Title: Neurospora crassa NCU02895 (MutT/nudix family protein)

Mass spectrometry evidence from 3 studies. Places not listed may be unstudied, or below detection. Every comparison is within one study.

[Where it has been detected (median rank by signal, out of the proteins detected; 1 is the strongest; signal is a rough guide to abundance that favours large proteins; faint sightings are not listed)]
- cultured cells | no. 1700 of 3200 (2 studies, 1400 to 2000)
- mycelium | no. 1900 of 3600 (1 study)
- conidia | no. 2200 of 3600 (1 study)